**VLCAD knockout versus wild-type mouse heart lipids on chow diet, fed state**

VLCAD is the mitochondrial enzyme that begins beta-oxidation of long-chain fatty acids. Its deficiency in humans predisposes to cardiomyopathy and arrhythmia, and it is worsened by fasting and fat intake. Knockout mice and wild-type littermates on a mixed 129 and C57BL/6 background were kept on chow and killed in the fed state, and their heart lipids were profiled by LC-MS in positive mode.

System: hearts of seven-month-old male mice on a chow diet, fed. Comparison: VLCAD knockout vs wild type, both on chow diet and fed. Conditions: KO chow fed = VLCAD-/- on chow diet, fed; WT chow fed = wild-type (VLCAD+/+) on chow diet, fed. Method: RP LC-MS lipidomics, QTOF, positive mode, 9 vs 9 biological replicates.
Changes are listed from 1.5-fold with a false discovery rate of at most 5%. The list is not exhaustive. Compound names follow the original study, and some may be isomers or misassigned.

Of 61 compounds compared, 7 were higher and 11 lower in “KO chow fed” than in “WT chow fed”.

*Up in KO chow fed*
HexCer 18:1;O2/16:0: 3.1-fold, 9/9 agree; GlcCer 18:1;O2/24:1: 2.6-fold, 9/9 agree; PC O-18:0_22:4: 1.8-fold, 9/9 agree; PC 18:0_24:6: 1.7-fold, 9/9 agree; PC 15:0_16:0: 1.6-fold, 9/9 agree; SM 18:0;O2/16:0: 1.6-fold, 8/9 agree; PC O-18:2/20:4: 1.5-fold, 8/9 agree.

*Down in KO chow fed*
CAR 18:1;O: 7.3-fold, 9/9 agree; CAR 18:2;O: 4.9-fold, 9/9 agree; CAR 14:1: 3.9-fold, 9/9 agree; CAR 14:2: 3.8-fold, 9/9 agree; CAR 14:0: 3-fold, 9/9 agree; CAR 16:1: 2.9-fold, 9/9 agree; CAR 18:3: 2.4-fold, 9/9 agree; CL 76:12: 1.8-fold, 8/9 agree; Cer 18:1;O2/20:0: 1.8-fold, 9/9 agree; PC 16:1_22:6: 1.5-fold, 7/9 agree; PC 18:2_22:6: 1.5-fold, 9/9 agree.

Acylcarnitines from C14 to C18, including hydroxylated forms, are lower in knockout hearts, while hexosylceramides and some ether-linked phosphatidylcholines are higher. Lower long-chain acylcarnitines in heart tissue fit the study's description of this model, but they differ from the raised C14:1 carnitine typically seen in the blood of patients.